Thiamine pyrophosphate(TPP)-requiring enzyme (Rmet_3896), Cupriavidus metallidurans [Q1LGG2]

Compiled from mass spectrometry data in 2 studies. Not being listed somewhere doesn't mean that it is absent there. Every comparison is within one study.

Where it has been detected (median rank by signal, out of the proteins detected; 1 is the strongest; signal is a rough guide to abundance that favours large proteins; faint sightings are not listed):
cultured cells: rank 960 of 1900 (2 studies, 880 to 1000)

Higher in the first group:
copper (24 h) vs untreated [Cupriavidus metallidurans CH34 cells in mineral water]: 5.5× (n=3)
copper (5 days) vs untreated [Cupriavidus metallidurans CH34 cells in mineral water]: 3.7× (n=3)
copper ions (2 days) vs untreated [Cupriavidus metallidurans CH34 cells in mineral water]: quantified only in Cu 2 d (n=3)
copper ions (3 days) vs untreated [Cupriavidus metallidurans CH34 cells in mineral water]: quantified only in Cu 3 d (n=3)
copper ions (4 days) vs untreated [Cupriavidus metallidurans CH34 cells in mineral water]: quantified only in Cu 4 d (n=3)